Title: IDH3G Isocitrate dehydrogenase [NAD] subunit gamma, mitochondrial, Homo sapiens [P51553] (entries 1 to 294 of 884)

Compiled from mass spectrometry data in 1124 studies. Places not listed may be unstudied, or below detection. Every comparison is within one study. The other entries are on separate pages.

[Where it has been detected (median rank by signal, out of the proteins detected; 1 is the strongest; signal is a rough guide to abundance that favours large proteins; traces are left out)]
sensorimotor cortex	rank 220 of 3200 (1 study)
entorhinal cortex	rank 280 of 4800 (1 study)
germinal vesicle oocytes	rank 320 of 6000 (1 study)
right atrium	rank 310 of 5200 (2 studies, 270 to 340)
hippocampal graft (Homo sapiens with Mus musculus)	rank 370 of 7600 (1 study)
cerebral cortex	rank 330 of 5500 (5 studies, 220 to 610)
blastocyst	rank 360 of 5800 (1 study)
right ventricle myocardium	rank 250 of 2600 (1 study)
2-cell embryo	rank 380 of 6100 (1 study)
CA1 region of hippocampus	rank 360 of 5300 (1 study)
Purkinje cells	rank 280 of 3400 (1 study)
middle temporal gyrus	rank 280 of 3200 (1 study)
left atrium	rank 360 of 5300 (1 study)
perirhinal cortex	rank 360 of 4900 (1 study)
92-1 cells	rank 320 of 2900 (1 study)
left ventricle	rank 480 of 5000 (5 studies, 350 to 670)
temporal cortex	rank 480 of 4800 (2 studies, 470 to 480)
heart left ventricle	rank 380 of 3100 (5 studies, 360 to 1400)
premotor cortex	rank 420 of 3700 (1 study)
occipital cortex	rank 450 of 3800 (1 study)
parietal cortex	rank 440 of 3700 (1 study)
interventricular septum	rank 550 of 5400 (1 study)
temporal lobe	rank 460 of 3800 (1 study)
left ventricle myocardium	rank 410 of 2700 (2 studies, 250 to 560)
medulla oblongata	rank 450 of 2900 (1 study)
heart	rank 440 of 2800 (5 studies, 300 to 660)
KYSE-270 cells	rank 770 of 8300 (1 study)
PEO1 cells	rank 670 of 6300 (1 study)
myocardium	rank 450 of 2800 (1 study)
induced hepatocytes	rank 660 of 5900 (1 study)
COR-L24 cells	rank 810 of 8500 (1 study)
iPSC-derived cardiomyocytes	rank 690 of 6000 (7 studies, 510 to 3400)
soleus muscle	rank 610 of 4700 (2 studies, 500 to 730)
OV231 cells	rank 770 of 7200 (1 study)
frontal cortex	rank 550 of 3500 (6 studies, 370 to 1000)
cardiac organoids	rank 710 of 5200 (2 studies, 630 to 790)
right atrial appendage	rank 620 of 3900 (1 study)
substantia nigra	rank 560 of 3200 (4 studies, 200 to 970)
pheochromocytoma cells	rank 610 of 3600 (1 study)
cerebellum	rank 640 of 3700 (5 studies, 440 to 680)
brain	rank 730 of 4900 (4 studies, 420 to 1100)
amygdala	rank 440 of 1700 (1 study)
MNT-1 cells	rank 810 of 5800 (2 studies, 730 to 890)
oocytes	rank 480 of 1900 (1 study)
TT cells	rank 1000 of 8100 (1 study)
hippocampus	rank 760 of 4100 (4 studies, 260 to 860)
QH cells	rank 700 of 3500 (1 study)
white matter	rank 680 of 3100 (4 studies, 490 to 1100)
adrenal gland	rank 1000 of 6300 (3 studies, 530 to 3700)
colon goblet cells	rank 1000 of 6800 (1 study)
prostate cancer organoids	rank 1100 of 7100 (1 study)
left atrial appendage	rank 610 of 2200 (1 study)
skin organoid epidermis	rank 1100 of 7100 (1 study)
Merkel cell carcinoma xenograft tumor (Homo sapiens with Mus musculus)	rank 1300 of 11000 (1 study)
differentiated neurons	rank 750 of 3200 (1 study)
B cells	rank 880 of 4400 (2 studies, 570 to 1200)
dentate gyrus	rank 930 of 4900 (1 study)
HEK293T cells (Homo sapiens with Severe acute respiratory syndrome coronavirus 2)	rank 980 of 5200 (1 study)
HEK293 Flp-In cells	rank 1200 of 8400 (1 study)
OV81.2 cells	rank 1200 of 7200 (1 study)
myospheres	rank 700 of 2500 (1 study)
mature monocyte-derived dendritic cells	rank 870 of 3800 (1 study)
craniopharyngioma	rank 860 of 3600 (1 study)
brainstem	rank 910 of 4000 (1 study)
monocyte-derived mature dendritic cells	rank 890 of 3900 (1 study)
mature monocyte-derived dendritic cells (Homo sapiens with human herpesvirus 2)	rank 890 of 3800 (1 study)
prostate cancer cells	rank 1200 of 7100 (3 studies, 700 to 2100)
mature monocyte-derived dendritic cells (Homo sapiens with human herpesvirus 1)	rank 880 of 3800 (1 study)
monocyte-derived mature dendritic cells (Homo sapiens with Human alphaherpesvirus 1)	rank 900 of 3900 (1 study)
occipital artery	rank 950 of 4200 (1 study)
chronic lymphocytic leukemia cells	rank 920 of 3800 (3 studies, 350 to 1200)
midbrain organoids	rank 1200 of 6300 (1 study)
MD55A3 cells	rank 1300 of 7700 (1 study)
epidermis	rank 770 of 2600 (1 study)
high-grade glioma	rank 1000 of 4600 (1 study)
adipocytes	rank 920 of 3700 (2 studies, 780 to 1100)
DKFZ-BT66 cells	rank 1100 of 5700 (1 study)
type 1 skeletal muscle fibers	rank 660 of 1900 (1 study)
liver spheroids	rank 1200 of 5900 (1 study)
BT12 cells	rank 750 of 2400 (1 study)
thyroid	rank 720 of 2200 (1 study)
retina	rank 990 of 4100 (2 studies, 910 to 1100)
NCI-H660 cells	rank 1500 of 9500 (1 study)
motor cortex	rank 860 of 3000 (1 study)
olfactory bulb	rank 870 of 3000 (2 studies, 580 to 1200)
peripheral blood AML blasts	rank 1200 of 5500 (1 study)
CD8+ CAR-T cells	rank 1300 of 6400 (1 study)
cardiac microtissue	rank 920 of 3300 (1 study)
paraganglioma	rank 940 of 3500 (1 study)
skin tumor	rank 1300 of 6500 (1 study)
stem cell-derived cardiomyocyte aggregates	rank 1000 of 4000 (1 study)
monocyte-derived mature dendritic cells (Homo sapiens with Human alphaherpesvirus 2)	rank 1000 of 3900 (1 study)
organotypic epidermis	rank 1300 of 6700 (1 study)
memory T cells	rank 1200 of 5500 (1 study)
293T cells (Homo sapiens with Severe acute respiratory syndrome coronavirus 2)	rank 1400 of 7600 (1 study)
CD4+ CAR-T cells	rank 1200 of 5100 (1 study)
dorsolateral prefrontal cortex	rank 870 of 2800 (1 study)
kidney cortex	rank 1100 of 4600 (2 studies, 940 to 1300)
patient-derived glioblastoma cells	rank 1000 of 4100 (1 study)
NCI-H929 cells	rank 1500 of 8500 (1 study)
placenta	rank 830 of 2500 (1 study)
SU.86.86 cells	rank 1500 of 7900 (1 study)
HSC-6 cells	rank 940 of 3200 (1 study)
SK-MEL-28 cells	rank 1400 of 7000 (2 studies, 1100 to 1700)
iris	rank 870 of 2800 (1 study)
placental villi (Homo sapiens with Zika virus)	rank 940 of 3200 (1 study)
acute myeloid leukemia cells	rank 1100 of 4300 (1 study)
kidney	rank 940 of 3200 (5 studies, 610 to 2000)
ileum	rank 1000 of 3500 (1 study)
SK-MEL-239 cells	rank 1200 of 4700 (1 study)
choroid plexus organoids	rank 1300 of 6300 (1 study)
iPSC-derived cortical neurons	rank 1200 of 4600 (1 study)
AGS cells	rank 1200 of 5300 (3 studies, 950 to 3400)
adipose tissue mast cells	rank 920 of 3000 (1 study)
HaCaT cells	rank 1100 of 3900 (7 studies, 390 to 2600)
BxPC-3 cells	rank 990 of 3300 (3 studies, 980 to 1300)
LS1034 cells	rank 1500 of 7900 (1 study)
peripheral blood leukemia cells	rank 1300 of 5600 (3 studies, 1200 to 1300)
osteoblasts	rank 1400 of 7100 (1 study)
lymphoma cell lines	rank 1600 of 9100 (1 study)
VCaP cells	rank 1400 of 6300 (2 studies, 1300 to 1400)
glioma stem cells	rank 1500 of 7000 (3 studies, 760 to 2600)
intestinal organoid monolayers (Homo sapiens with microbial community)	rank 1400 of 6300 (1 study)
CD4+CCR6+ T cells	rank 1200 of 5000 (1 study)
AML blasts	rank 1200 of 5000 (1 study)
Calu-3 cells	rank 1500 of 7400 (2 studies, 1300 to 1700)
KM12C cells	rank 1500 of 6800 (1 study)
451Lu cells	rank 1100 of 4000 (1 study)
skeletal muscle	rank 830 of 2200 (15 studies, middle half 640 to 930)
type 2 skeletal muscle fibers	rank 780 of 1900 (1 study)
placental villi	rank 1000 of 3200 (1 study)
rectal cancer	rank 1100 of 4000 (1 study)
293T cells	rank 1300 of 5400 (2 studies, 1200 to 1400)
HMy2.C1R cells	rank 1600 of 7700 (1 study)
iPSC-derived cardioids	rank 1200 of 4600 (1 study)
OECM-1 cells	rank 1500 of 6700 (1 study)
QBI-293 cells	rank 1500 of 7000 (1 study)
IMR-90 cells	rank 1600 of 7500 (1 study)
pancreatic ductal adenocarcinoma xenograft (Homo sapiens with Mus musculus)	rank 970 of 2800 (1 study)
KARPAS-45 cells	rank 1100 of 3400 (1 study)
naive B cells	rank 1100 of 3300 (2 studies, 940 to 1200)
SK-BR-3 cells	rank 1200 of 4400 (2 studies, 990 to 1500)
NCI-H2030 cells	rank 1400 of 5600 (2 studies)
H4 cells	rank 1300 of 5100 (1 study)
glioblastoma primary cells	rank 1100 of 3200 (1 study)
THP-1 macrophages	rank 1300 of 4900 (7 studies, 750 to 4900)
transplanted colon organoids	rank 1300 of 4700 (1 study)
Calu-3 cells (Homo sapiens with Severe acute respiratory syndrome coronavirus 2)	rank 1700 of 7400 (4 studies, 1500 to 4300)
pancreatic cancer cells	rank 1500 of 6300 (3 studies, 960 to 4800)
HK-2 cells	rank 1300 of 4600 (2 studies, 790 to 1800)
HAP1 cells	rank 1600 of 7000 (12 studies, middle half 1100 to 2200)
carotid atherosclerotic plaque	rank 1300 of 4400 (1 study)
proximal tubular epithelial cells	rank 1600 of 6400 (1 study)
skeletal muscle fibers	rank 940 of 2300 (6 studies, 580 to 1000)
tumor-associated macrophages	rank 1300 of 4700 (2 studies, 980 to 1700)
liver metastasis	rank 1700 of 7000 (1 study)
head and neck squamous cell carcinoma tumor	rank 1900 of 9200 (1 study)
AML cells	rank 1600 of 6300 (2 studies, 1300 to 1900)
pericytes	rank 1600 of 6500 (1 study)
osteosarcoma cells	rank 1700 of 7100 (1 study)
bone marrow plasma cells	rank 1400 of 4900 (2 studies, 520 to 2300)
NCI-H1650 cells	rank 1200 of 3300 (1 study)
sperm	rank 1400 of 5000 (4 studies, 1000 to 2600)
LS180 cells	rank 2100 of 11000 (1 study)
iPSC-derived endothelial cells	rank 1700 of 6700 (1 study)
thoracic aorta	rank 1700 of 6800 (1 study)
cultured adipocytes	rank 1600 of 6000 (1 study)
temporal artery	rank 1300 of 4200 (1 study)
intermediate monocytes	rank 1300 of 4100 (1 study)
muscle-tendon tissue	rank 1100 of 3000 (1 study)
enteroids	rank 1600 of 6300 (1 study)
prefrontal cortex	rank 830 of 1600 (3 studies, 430 to 1100)
RPMI-8226 cells	rank 1600 of 6200 (2 studies, 1300 to 1900)
microglia	rank 1800 of 7200 (1 study)
lymphoblastoid cells	rank 1200 of 3600 (2 studies, 1100 to 1400)
glioblastoma stem cells	rank 1100 of 2900 (2 studies, 1000 to 1200)
PSN1 cells	rank 2000 of 8900 (1 study)
pancreatic islets	rank 1600 of 5800 (2 studies)
LM3 cells	rank 1500 of 5300 (1 study)
MEG-01 cells	rank 1800 of 7300 (2 studies, 1400 to 2200)
THP-1 cells (Homo sapiens with Semliki Forest virus)	rank 1500 of 4900 (1 study)
Capan-2 cells	rank 1500 of 4900 (1 study)
MM.1S cells	rank 1600 of 5600 (8 studies, middle half 1400 to 2200)
bone marrow mesenchymal stem cells	rank 1600 of 5500 (2 studies, 1500 to 1600)
MUTZ-3 cells	rank 1400 of 4200 (1 study)
iPSC-derived microglia	rank 1700 of 6500 (3 studies, 710 to 1800)
SW1463 cells	rank 1900 of 8600 (1 study)
HepaRG cells	rank 990 of 2200 (3 studies, 760 to 1200)
breast cell lines	rank 1000 of 2300 (1 study)
1321N1 cells	rank 2200 of 11000 (1 study)
glioblastoma tumor	rank 1200 of 3100 (1 study)
bone marrow	rank 1300 of 3800 (2 studies, 1200 to 1400)
naive T cells	rank 1600 of 5400 (1 study)
A2780 cells	rank 1800 of 7300 (3 studies, 1100 to 4200)
K029A cells	rank 1700 of 6600 (1 study)
THP-1 cells	rank 1600 of 5600 (12 studies, middle half 1200 to 2400)
pancreatic β-like cell spheroids	rank 1000 of 2400 (1 study)
LNCaP cells	rank 1600 of 6000 (7 studies, 830 to 2500)
HEK293 cells	rank 1700 of 6400 (41 studies, middle half 1400 to 2300)
monocyte-derived macrophages	rank 1500 of 5000 (8 studies, middle half 1200 to 1900)
NCI-H292 cells	rank 980 of 2000 (1 study)
leukemic stem/progenitor cells	rank 1900 of 7800 (1 study)
U251 cells	rank 1600 of 5400 (3 studies, 1200 to 3600)
exocrine pancreas	rank 1700 of 5800 (2 studies, 1200 to 2100)
epidermal keratinocytes	rank 1300 of 3400 (2 studies, 1200 to 1400)
pancreas	rank 1500 of 4500 (5 studies, 1100 to 1800)
endothelial cells	rank 1100 of 2700 (2 studies, 560 to 1700)
LPS141 cells	rank 1800 of 6600 (1 study)
GAMG cells	rank 1900 of 7000 (2 studies, 1700 to 2000)
jejunal enterocytes	rank 1700 of 6200 (1 study)
HSMM-C3 cells	rank 1400 of 4100 (1 study)
regulatory T cells	rank 1200 of 3100 (1 study)
HEK293T cells	rank 1600 of 5500 (38 studies, middle half 1300 to 2200)
LGG275 astrocytoma cells	rank 1600 of 5300 (1 study)
glioblastoma cells	rank 1600 of 5000 (6 studies, 1200 to 2500)
valve interstitial cells	rank 2000 of 7600 (1 study)
peripheral blood leukocytes	rank 1400 of 4100 (1 study)
gastric cancer cell lines	rank 1900 of 7500 (1 study)
aortic smooth muscle cells	rank 1600 of 5300 (1 study)
HT-29 cells	rank 1900 of 7100 (6 studies, 1500 to 3400)
amniotic fluid cells	rank 1200 of 2700 (1 study)
colorectal cancer organoids	rank 1500 of 4600 (4 studies, 740 to 2400)
SK-N-BE(2)-C cells	rank 1600 of 4700 (1 study)
conventional CD4+ T cells	rank 1200 of 3000 (1 study)
CD3+ T cells	rank 1300 of 3100 (1 study)
ovarian tumor	rank 1900 of 7300 (3 studies, 1800 to 2900)
OCI cells	rank 1200 of 2900 (1 study)
T2 cells	rank 1600 of 4700 (1 study)
U-87 MG cells	rank 1600 of 5200 (4 studies, 1500 to 1800)
colon mucosa	rank 1400 of 3700 (4 studies, 1400 to 1500)
intestinal epithelial cell monolayers	rank 1700 of 5500 (1 study)
OE33 cells	rank 1500 of 4600 (2 studies, 1100 to 2000)
MKN cells	rank 1100 of 2200 (1 study)
Ishikawa cells	rank 1700 of 5400 (2 studies, 1500 to 1900)
HCCLM3 cells	rank 1800 of 5800 (1 study)
bladder cancer cell lines	rank 1600 of 4900 (1 study)
limbal epithelial stem cells	rank 1500 of 4100 (1 study)
internal thoracic artery endothelial cells	rank 1300 of 3000 (1 study)
A431/CCKBR cells	rank 1400 of 3500 (1 study)
BE(2)-C cells	rank 1700 of 5400 (2 studies, 1200 to 2200)
CHLA-266 cells	rank 1200 of 2700 (1 study)
monocytes (Homo sapiens with Zika virus)	rank 1200 of 2800 (1 study)
epithelial cells	rank 1200 of 2900 (1 study)
NB4 cells	rank 1600 of 4900 (2 studies, 1100 to 2200)
Ramos cells	rank 1600 of 4500 (5 studies, 840 to 2200)
AMO-1 cells	rank 1500 of 3900 (2 studies)
giant cell tumor of bone cells	rank 2000 of 7000 (1 study)
OPM-2 cells	rank 2100 of 8100 (1 study)
coronary artery endothelial cells	rank 1500 of 3900 (4 studies, 1300 to 2300)
GSC456 glioblastoma stem cells	rank 2000 of 7000 (1 study)
RH36 cells	rank 1500 of 4300 (1 study)
K562 cells	rank 1900 of 6200 (19 studies, middle half 1600 to 2800)
KBM-7 cells	rank 2100 of 7500 (1 study)
JJN-3 cells	rank 2200 of 8400 (1 study)
A549 cells (Homo sapiens with Influenza A virus)	rank 2000 of 7100 (4 studies, 1400 to 2700)
SK-HEP-1 cells	rank 1400 of 3600 (1 study)
Panc-1 cells	rank 1900 of 6200 (6 studies, 1000 to 2900)
OCI-Ly1 cells	rank 2100 of 7900 (1 study)
gingival fibroblasts (Homo sapiens with Human alphaherpesvirus 1)	rank 1700 of 5200 (1 study)
epidermis of skin equivalent	rank 1400 of 3700 (1 study)
colon	rank 1600 of 4400 (7 studies, 750 to 1700)
prostate	rank 1600 of 4700 (2 studies, 1500 to 1800)
SaOS-2 cells	rank 2000 of 7000 (1 study)
hepatocyte spheroids	rank 1400 of 3200 (1 study)
UPMD2 cells	rank 1400 of 3200 (1 study)
subcutaneous adipose tissue	rank 1500 of 3900 (3 studies, 1300 to 1900)
A375 cells	rank 1800 of 5800 (13 studies, middle half 1600 to 2200)
skin mast cells	rank 1300 of 2900 (1 study)
Kasumi-1 cells	rank 1800 of 5200 (2 studies, 1300 to 2200)
alveolar type 2 epithelial cells	rank 1200 of 2600 (1 study)
cultured cancer cells	rank 2200 of 8300 (1 study)
ML-2 cells	rank 1900 of 5800 (1 study)
SK-MEL-2 cells	rank 2000 of 6600 (1 study)
OCI-AML2 cells	rank 1800 of 5200 (2 studies, 1500 to 2100)
monocyte-derived dendritic cells	rank 1100 of 2100 (1 study)
MKN45 cells	rank 1200 of 2400 (1 study)
mammary epithelial and breast cancer cell lines	rank 1600 of 4300 (1 study)
placenta barrier model	rank 2100 of 7000 (1 study)
T cells	rank 1500 of 3700 (5 studies, 1300 to 2400)
MCF10A cells	rank 1900 of 6000 (8 studies, middle half 1500 to 2400)
SEM cells	rank 2200 of 8100 (1 study)
umbilical vein endothelial cells	rank 1900 of 5900 (3 studies, 1100 to 2500)
cerebellar cortex	rank 960 of 1500 (1 study)
iPSC-derived astrocytes	rank 2100 of 6800 (4 studies, 1400 to 3000)
HPB-ALL cells	rank 1400 of 3200 (1 study)
Huh7 cells (Homo sapiens with SARS coronavirus)	rank 2000 of 6500 (1 study)
SKM-1 cells	rank 1900 of 6000 (1 study)
LP-1 cells	rank 2300 of 8100 (1 study)
SD-1 cells	rank 1900 of 5700 (1 study)
MDA-MB-415 cells	rank 1600 of 4000 (1 study)
C-28/I2 cells	rank 1600 of 3800 (1 study)
urinary bladder	rank 1700 of 4600 (1 study)
blood platelets	rank 1500 of 3700 (2 studies, 1400 to 1600)
pluripotent stem cells	rank 1900 of 5600 (1 study)